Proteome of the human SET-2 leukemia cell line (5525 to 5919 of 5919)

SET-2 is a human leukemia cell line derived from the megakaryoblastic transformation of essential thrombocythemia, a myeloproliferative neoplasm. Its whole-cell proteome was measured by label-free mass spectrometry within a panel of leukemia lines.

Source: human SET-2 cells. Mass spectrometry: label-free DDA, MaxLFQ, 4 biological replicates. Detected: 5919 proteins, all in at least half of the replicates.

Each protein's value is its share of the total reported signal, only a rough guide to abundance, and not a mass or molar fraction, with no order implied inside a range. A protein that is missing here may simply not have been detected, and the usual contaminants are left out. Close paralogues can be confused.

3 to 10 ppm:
Gene,Description
ACE,Angiotensin-converting enzyme
AGA,N(4)-(beta-N-acetylglucosaminyl)-L-asparaginase
ALG2,"Alpha-1,3/1,6-mannosyltransferase ALG2"
AMD1,S-adenosylmethionine decarboxylase proenzyme
ANAPC16,Anaphase-promoting complex subunit 16
ARHGAP9,Rho GTPase-activating protein 9
AZIN2,Antizyme inhibitor 2
B4GALT1,"Beta-1,4-galactosyltransferase 1"
BBX,HMG box transcription factor BBX
BCL7A,B-cell CLL/lymphoma 7 protein family member A
BCL7C,B-cell CLL/lymphoma 7 protein family member C
BEND3,BEN domain-containing protein 3
BRF1,Transcription factor IIIB 90 kDa subunit
C14orf119,Uncharacterized protein C14orf119
C1GALT1,Glycoprotein-N-acetylgalactosamine 3-beta-galactosyltransferase 1
C1orf122,Uncharacterized protein C1orf122
C1orf198,Uncharacterized protein C1orf198
CACUL1,CDK2-associated and cullin domain-containing protein 1
CENPK,Centromere protein K
CENPS,Centromere protein S
CNST,Consortin
DGAT1,Diacylglycerol O-acyltransferase 1
DHRS13,Dehydrogenase/reductase SDR family member 13
DPYD,Dihydropyrimidine dehydrogenase [NADP(+)]
ECE2,Endothelin-converting enzyme 2
EEF1AKMT2,EEF1A lysine methyltransferase 2
ENOSF1,Mitochondrial enolase superfamily member 1
FAM3A,Protein FAM3A
FBXL12,F-box/LRR-repeat protein 12
FCHO2,F-BAR domain only protein 2
FRMD3,FERM domain-containing protein 3
FUNDC2,FUN14 domain-containing protein 2
GMIP,GEM-interacting protein
HOMER3,Homer protein homolog 3
IQCB1,IQ calmodulin-binding motif-containing protein 1
KAT6A,Histone acetyltransferase KAT6A
KDM6A/UTY,Lysine-specific demethylase 6A
KIF16B,Kinesin-like protein KIF16B
KLHL7,Kelch-like protein 7
KYAT1,Kynurenine--oxoglutarate transaminase 1
LENG9,Leukocyte receptor cluster member 9
LGALSL,Galectin-related protein
LIG4,DNA ligase 4
LIN54,Protein lin-54 homolog
LIN9,Protein lin-9 homolog
LRRC20,Leucine-rich repeat-containing protein 20
LRRC8A,Volume-regulated anion channel subunit LRRC8A
LY75,Lymphocyte antigen 75
MCEE,"Methylmalonyl-CoA epimerase, mitochondrial"
MED10,Mediator of RNA polymerase II transcription subunit 10
MFGE8,Lactadherin
MRPL33,Large ribosomal subunit protein bL33m
MSL3,MSL complex subunit 3
MSMO1,Methylsterol monooxygenase 1
MTERF3,"Transcription termination factor 3, mitochondrial"
MTFR1L,Mitochondrial fission regulator 1-like
MTMR1,Phosphatidylinositol-3-phosphate phosphatase MTMR1
NAA30,N-alpha-acetyltransferase 30
NAGLU,Alpha-N-acetylglucosaminidase
NAXD,ATP-dependent (S)-NAD(P)H-hydrate dehydratase
NCAPH2,Condensin-2 complex subunit H2
NCOA6,Nuclear receptor coactivator 6
ORC6,Origin recognition complex subunit 6
OSBPL5,Oxysterol-binding protein-related protein 5
PHC3,Polyhomeotic-like protein 3
PLD4,5'-3' exonuclease PLD4
PPP3CC,Serine/threonine-protein phosphatase 2B catalytic subunit gamma isoform
PREPL,Prolyl endopeptidase-like
PRKCI,Protein kinase C iota type
RAB23,Ras-related protein Rab-23
RAB37,Ras-related protein Rab-37
RBM4B,RNA-binding protein 4B
RERE,Arginine-glutamic acid dipeptide repeats protein
RETSAT,"All-trans-retinol 13,14-reductase"
RINT1,RAD50-interacting protein 1
RPP25,Ribonuclease P protein subunit p25
SCNM1,Sodium channel modifier 1
SIRT5,"NAD-dependent protein deacylase sirtuin-5, mitochondrial"
SLC12A7,Solute carrier family 12 member 7
SNRNP48,U11/U12 small nuclear ribonucleoprotein 48 kDa protein
SPIN4,Spindlin-4
SUDS3,Sin3 histone deacetylase corepressor complex component SDS3
TPD52L1,Tumor protein D53
TRAPPC2L,Trafficking protein particle complex subunit 2-like protein
TSC22D2,TSC22 domain family protein 2
TTL,Tubulin--tyrosine ligase
TWNK,Twinkle mtDNA helicase
UBE2D1/UBE2D4,Ubiquitin-conjugating enzyme E2 D1
UBE2J2,Ubiquitin-conjugating enzyme E2 J2
UQCC4,Ubiquinol-cytochrome c reductase complex assembly factor 4
UXS1,UDP-glucuronic acid decarboxylase 1
WDFY4,WD repeat- and FYVE domain-containing protein 4
ZDHHC3,Palmitoyltransferase ZDHHC3
ZFAND1,AN1-type zinc finger protein 1
ZNF121,Zinc finger protein 121
ZNHIT3,Zinc finger HIT domain-containing protein 3

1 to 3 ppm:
Gene name,Protein name
ABL1,Tyrosine-protein kinase ABL1
ABL2,Tyrosine-protein kinase ABL2
ACP6,Lysophosphatidic acid phosphatase type 6
AKT1S1,Proline-rich AKT1 substrate 1
ALKBH3,Alpha-ketoglutarate-dependent dioxygenase alkB homolog 3
ANKRD10,Ankyrin repeat domain-containing protein 10
ANKRD50,Ankyrin repeat domain-containing protein 50
AP1S1,AP-1 complex subunit sigma-1A
AP5B1,AP-5 complex subunit beta-1
APOBEC3F,DNA dC->dU-editing enzyme APOBEC-3F
ARFRP1,ADP-ribosylation factor-related protein 1
ARHGAP11A,Rho GTPase-activating protein 11A
ARHGAP5,Rho GTPase-activating protein 5
ARID3A,AT-rich interactive domain-containing protein 3A
ARL5B,ADP-ribosylation factor-like protein 5B
ARL6IP6,ADP-ribosylation factor-like protein 6-interacting protein 6
ARMH3,Armadillo-like helical domain-containing protein 3
ATF6B,Cyclic AMP-dependent transcription factor ATF-6 beta
ATL1,Atlastin-1
ATP13A2,Polyamine-transporting ATPase 13A2
ATR,Serine/threonine-protein kinase ATR
ATRN,Attractin
B4GALT3,"Beta-1,4-galactosyltransferase 3"
BAD,Bcl2-associated agonist of cell death
BCAM,Basal cell adhesion molecule
BCKDHB,"2-oxoisovalerate dehydrogenase subunit beta, mitochondrial"
BCOR,BCL-6 corepressor
BICRA,BRD4-interacting chromatin-remodeling complex-associated protein
BLTP3B,Bridge-like lipid transfer protein family member 3B
BORCS8,BLOC-1-related complex subunit 8
BRD9,Bromodomain-containing protein 9
BRMS1,Breast cancer metastasis-suppressor 1
C1orf52,UPF0690 protein C1orf52
C2orf69,Mitochondrial protein C2orf69
CALCOCO1,Calcium-binding and coiled-coil domain-containing protein 1
CAND2,Cullin-associated NEDD8-dissociated protein 2
CARNMT1,Carnosine N-methyltransferase
CASP2,Caspase-2
CASP9,Caspase-9
CCDC82,Coiled-coil domain-containing protein 82
CCND3,G1/S-specific cyclin-D3
CCNT2,Cyclin-T2
CCPG1,Cell cycle progression protein 1
CDC42SE2,CDC42 small effector protein 2
CEBPB,CCAAT/enhancer-binding protein beta
CENPN,Centromere protein N
CEPT1,Choline/ethanolaminephosphotransferase 1
CHML,Rab proteins geranylgeranyltransferase component A 2
CHN2,Beta-chimaerin
CHPF2,Chondroitin sulfate glucuronyltransferase
CIC,Protein capicua homolog
CLCN6,H(+)/Cl(-) exchange transporter 6
CLDND1,Claudin domain-containing protein 1
CLK2,Dual specificity protein kinase CLK2
CLN5,Bis(monoacylglycero)phosphate synthase CLN5
CMC2,COX assembly mitochondrial protein 2 homolog
CNOT8,CCR4-NOT transcription complex subunit 8
CNPY4,Protein canopy homolog 4
COQ8B,"Atypical kinase COQ8B, mitochondrial"
COX18,"Cytochrome c oxidase assembly protein COX18, mitochondrial"
CSNK1G1,Casein kinase I isoform gamma-1
CYFIP2,Cytoplasmic FMR1-interacting protein 2
DCAF6,DDB1- and CUL4-associated factor 6
DERL2,Derlin-2
DESI2,Deubiquitinase DESI2
DFFB,DNA fragmentation factor subunit beta
DGUOK,"Deoxyguanosine kinase, mitochondrial"
DHDDS,Dehydrodolichyl diphosphate synthase complex subunit DHDDS
DHX32,Putative pre-mRNA-splicing factor ATP-dependent RNA helicase DHX32
DNAAF2,Protein kintoun
DNAJB2,DnaJ homolog subfamily B member 2
DNM1,Dynamin-1
DOCK5,Dedicator of cytokinesis protein 5
DPH6,Diphthine--ammonia ligase
DTNBP1,Dysbindin
DVL3,Segment polarity protein dishevelled homolog DVL-3
E2F6,Transcription factor E2F6
EDEM1,ER degradation-enhancing alpha-mannosidase-like protein 1
ELF2,ETS-related transcription factor Elf-2
EMC4,ER membrane protein complex subunit 4
ERF,ETS domain-containing transcription factor ERF
ERICH1,Glutamate-rich protein 1
ETFRF1,Electron transfer flavoprotein regulatory factor 1
ETS1,Protein C-ets-1
EXOC3L2,Exocyst complex component 3-like protein 2
EXOC6B,Exocyst complex component 6B
EYA3,Protein phosphatase EYA3
FADS3,Fatty acid desaturase 3
FAM111A,Serine protease FAM111A
FBXL6,F-box/LRR-repeat protein 6
FBXO11,F-box only protein 11
FGD4,"FYVE, RhoGEF and PH domain-containing protein 4"
FRRS1,Ferric-chelate reductase 1
FSAF1,40S small subunit processome assembly factor 1
GALNS,N-acetylgalactosamine-6-sulfatase
GALT,Galactose-1-phosphate uridylyltransferase
GAS2L1,GAS2-like protein 1
GCC1,GRIP and coiled-coil domain-containing protein 1
GCSH,"Glycine cleavage system H protein, mitochondrial"
GDAP1,Ganglioside-induced differentiation-associated protein 1
GGCX,Vitamin K-dependent gamma-carboxylase
GGT5,Glutathione hydrolase 5 proenzyme
GID4,Glucose-induced degradation protein 4 homolog
GLIPR2,Golgi-associated plant pathogenesis-related protein 1
GLMP,Glycosylated lysosomal membrane protein
GMNN,Geminin
GPCPD1,Glycerophosphocholine phosphodiesterase GPCPD1
GSTCD,Glutathione S-transferase C-terminal domain-containing protein
H7C0C1,"ATP synthase peripheral stalk subunit OSCP, mitochondrial"
HCK,Tyrosine-protein kinase HCK
HDAC4,Histone deacetylase 4
HDAC8,Histone deacetylase 8
HERC5,E3 ISG15--protein ligase HERC5
HHEX,Hematopoietically-expressed homeobox protein HHEX
HIP1,Huntingtin-interacting protein 1
HJURP,Holliday junction recognition protein
HMGCR,3-hydroxy-3-methylglutaryl-coenzyme A reductase
HSD17B7,3-keto-steroid reductase/17-beta-hydroxysteroid dehydrogenase 7
HYCC2,Hyccin 2
IER3IP1,Immediate early response 3-interacting protein 1
IGFBP2,Insulin-like growth factor-binding protein 2
IGFBP7,Insulin-like growth factor-binding protein 7
IL1B,Interleukin-1 beta
ING3,Inhibitor of growth protein 3
INO80C,INO80 complex subunit C
IPO13,Importin-13
IQGAP3,Ras GTPase-activating-like protein IQGAP3
ISCA1,"Iron-sulfur cluster assembly 1 homolog, mitochondrial"
ITGA5,Integrin alpha-5
KANSL2,KAT8 regulatory NSL complex subunit 2
KCTD5,BTB/POZ domain-containing protein KCTD5
KDM4B,Lysine-specific demethylase 4B
KDM8,Bifunctional peptidase and arginyl-hydroxylase JMJD5
KLF13,Krueppel-like factor 13
KPTN,KICSTOR complex protein kaptin
LAMB1,Laminin subunit beta-1
LDLR,Low-density lipoprotein receptor
LETMD1,LETM1 domain-containing protein 1
LIAS,"Lipoyl synthase, mitochondrial"
LPCAT4,Lysophospholipid acyltransferase LPCAT4
LRATD2,Protein LRATD2
LRCH2,Leucine-rich repeat and calponin homology domain-containing protein 2
LRP8,Low-density lipoprotein receptor-related protein 8
LZTR1,Leucine-zipper-like transcriptional regulator 1
MAD2L2,Mitotic spindle assembly checkpoint protein MAD2B
MALT1,Mucosa-associated lymphoid tissue lymphoma translocation protein 1
MANEA,"Glycoprotein endo-alpha-1,2-mannosidase"
MAP3K21,Mitogen-activated protein kinase kinase kinase 21
MAPK9,Mitogen-activated protein kinase 9
MARF1,Meiosis regulator and mRNA stability factor 1
MB21D2,Nucleotidyltransferase MB21D2
MBIP,MAP3K12-binding inhibitory protein 1
MCUB,"Calcium uniporter regulatory subunit MCUb, mitochondrial"
MED30,Mediator of RNA polymerase II transcription subunit 30
MEST,Mesoderm-specific transcript homolog protein
MICALL1,MICAL-like protein 1
MIS18A,Protein Mis18-alpha
MMACHC,Cyanocobalamin reductase / alkylcobalamin dealkylase
MPLKIP,M-phase-specific PLK1-interacting protein
MPZL1,Myelin protein zero-like protein 1
MTFR2,Mitochondrial fission regulator 2
MUTYH,Adenine DNA glycosylase
MYBL2,Myb-related protein B
N4BP2,NEDD4-binding protein 2
NECAP1,Adaptin ear-binding coat-associated protein 1
NFKBIE,NF-kappa-B inhibitor epsilon
NID1,Nidogen-1
NLRX1,NLR family member X1
NOL4L,Nucleolar protein 4-like
NOTCH1,Neurogenic locus notch homolog protein 1
NR3C1,Glucocorticoid receptor
PAN2,PAN2-PAN3 deadenylation complex catalytic subunit PAN2
PHF1,PHD finger protein 1
PIK3CA,"Phosphatidylinositol 4,5-bisphosphate 3-kinase catalytic subunit alpha isoform"
PIK3CD,"Phosphatidylinositol 4,5-bisphosphate 3-kinase catalytic subunit delta isoform"
PIP4P1,"Type 1 phosphatidylinositol 4,5-bisphosphate 4-phosphatase"
PKP2,Plakophilin-2
PLCL2,Inactive phospholipase C-like protein 2
PNPLA4,Patatin-like phospholipase domain-containing protein 4
POLR3K,DNA-directed RNA polymerase III subunit RPC10
POMGNT1,"Protein O-linked-mannose beta-1,2-N-acetylglucosaminyltransferase 1"
PRDM10,PR domain zinc finger protein 10
PRKCH,Protein kinase C eta type
PRMT6,Protein arginine N-methyltransferase 6
PTAR1,Protein prenyltransferase alpha subunit repeat-containing protein 1
PTEN,"Phosphatidylinositol 3,4,5-trisphosphate 3-phosphatase and dual-specificity protein phosphatase PTEN"
PURB,Transcriptional regulator protein Pur-beta
PXN,Paxillin
PYCR3,Pyrroline-5-carboxylate reductase 3
RAB2B,Ras-related protein Rab-2B
RAB44,Ras-related protein Rab-44
RAD54B,DNA repair and recombination protein RAD54B
RAD54L,DNA repair and recombination protein RAD54-like
RALGAPA1,Ral GTPase-activating protein subunit alpha-1
RARS2,"Probable arginine--tRNA ligase, mitochondrial"
RAVER2,Ribonucleoprotein PTB-binding 2
RBFOX2/RBFOX1,RNA binding protein fox-1 homolog 2
RBM23,Probable RNA-binding protein 23
RCCD1,RCC1 domain-containing protein 1
RFXANK,DNA-binding protein RFXANK
RGS14,Regulator of G-protein signaling 14
RIPK2,Receptor-interacting serine/threonine-protein kinase 2
RMDN2,Regulator of microtubule dynamics protein 2
RRAS2,Ras-related protein R-Ras2
SAMD9L,Sterile alpha motif domain-containing protein 9-like
SARDH,"Sarcosine dehydrogenase, mitochondrial"
SASH1,SAM and SH3 domain-containing protein 1
SDR39U1,Epimerase family protein SDR39U1
SELENOS,Selenoprotein S
SEMA4C,Semaphorin-4C
SEMA4D,Semaphorin-4D
SHTN1,Shootin-1
SIN3B,Paired amphipathic helix protein Sin3b
SIRT1,NAD-dependent protein deacetylase sirtuin-1
SIRT3,"NAD-dependent protein deacetylase sirtuin-3, mitochondrial"
SLC12A2,Solute carrier family 12 member 2
SLC26A2,Sulfate transporter
SLC35B1,Solute carrier family 35 member B1
SLC38A10,Solute carrier family 38 member 10
SLC39A9,Zinc transporter ZIP9
SLC43A1,Large neutral amino acids transporter small subunit 3
SLFN13,Schlafen family member 13
SMG5,Nonsense-mediated mRNA decay factor SMG5
SMIM15,Small integral membrane protein 15
SMYD3,Histone-lysine N-methyltransferase SMYD3
SNX18,Sorting nexin-18
SNX20,Sorting nexin-20
SORL1,Sortilin-related receptor
SREBF2,Sterol regulatory element-binding protein 2
SRR,Serine racemase
ST3GAL2,"CMP-N-acetylneuraminate-beta-galactosamide-alpha-2,3-sialyltransferase 2"
ST3GAL4,"CMP-N-acetylneuraminate-beta-galactosamide-alpha-2,3-sialyltransferase 4"
SUMF1,Formylglycine-generating enzyme
SUPT7L,STAGA complex 65 subunit gamma
SURF1,Surfeit locus protein 1
SYNE2,Nesprin-2
TAF1,Transcription initiation factor TFIID subunit 1
TARS3,"Threonine--tRNA ligase 2, cytoplasmic"
TBPL1,TATA box-binding protein-like 1
TCEANC2,Transcription elongation factor A N-terminal and central domain-containing protein 2
TCP11L1,T-complex protein 11-like protein 1
TENT2,Poly(A) RNA polymerase GLD2
TENT4B,Terminal nucleotidyltransferase 4B
TFB1M,"Dimethyladenosine transferase 1, mitochondrial"
TIE1,Tyrosine-protein kinase receptor Tie-1
TLCD1,TLC domain-containing protein 1
TLR2,Toll-like receptor 2
TM7SF3,Transmembrane 7 superfamily member 3
TMEM59,Transmembrane protein 59
TMEM68,DGAT1/2-independent enzyme synthesizing storage lipids
TMEM9B,Transmembrane protein 9B
TMUB1,Transmembrane and ubiquitin-like domain-containing protein 1
TNFAIP3,Tumor necrosis factor alpha-induced protein 3
TOMM40L,Mitochondrial import receptor subunit TOM40B
TPBG,Trophoblast glycoprotein
TRAPPC2/TRAPPC2B,Trafficking protein particle complex subunit 2
TRIM22,E3 ubiquitin-protein ligase TRIM22
TTC39C,Tetratricopeptide repeat protein 39C
UBE2H,Ubiquitin-conjugating enzyme E2 H
WASHC2C,WASH complex subunit 2C
WDR59,GATOR2 complex protein WDR59
WDR81,WD repeat-containing protein 81
WDR91,WD repeat-containing protein 91
YBEY,Endoribonuclease YbeY
YEATS2,YEATS domain-containing protein 2
YJU2,Splicing factor YJU2
YY1AP1,YY1-associated protein 1
ZBTB21,Zinc finger and BTB domain-containing protein 21
ZCCHC9,Zinc finger CCHC domain-containing protein 9
ZDHHC13,Palmitoyltransferase ZDHHC13
ZDHHC2,Palmitoyltransferase ZDHHC2
ZFYVE16,Zinc finger FYVE domain-containing protein 16
ZMYM1,Zinc finger MYM-type protein 1
ZNF516,Zinc finger protein 516
ZNF593,Zinc finger protein 593
ZNF668,Zinc finger protein 668
ZNF691,Zinc finger protein 691

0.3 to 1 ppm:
Gene,Name
AP4M1,AP-4 complex subunit mu-1
CARMIL2,"Capping protein, Arp2/3 and myosin-I linker protein 2"
CDK5RAP1,Mitochondrial tRNA methylthiotransferase CDK5RAP1
COMTD1,Catechol O-methyltransferase domain-containing protein 1
CTIF,CBP80/20-dependent translation initiation factor
FBXO28,F-box only protein 28
FUT11,GDP-fucose protein O-fucosyltransferase 4
MCL1,Induced myeloid leukemia cell differentiation protein Mcl-1
MFNG,"Beta-1,3-N-acetylglucosaminyltransferase manic fringe"
NXF3,Nuclear RNA export factor 3
NXT2,NTF2-related export protein 2
OSGEPL1,"tRNA N6-adenosine threonylcarbamoyltransferase, mitochondrial"
PCYT1B,Choline-phosphate cytidylyltransferase B
PDK2,"[Pyruvate dehydrogenase (acetyl-transferring)] kinase isozyme 2, mitochondrial"
PHF21A,PHD finger protein 21A
PUSL1,tRNA pseudouridine synthase-like 1
RDH10,Retinol dehydrogenase 10
RELB,Transcription factor RelB
SNX11,Sorting nexin-11
SNX4,Sorting nexin-4
ZNF444,Zinc finger protein 444

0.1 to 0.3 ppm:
Gene,Description
ALKBH8,tRNA (carboxymethyluridine(34)-5-O)-methyltransferase ALKBH8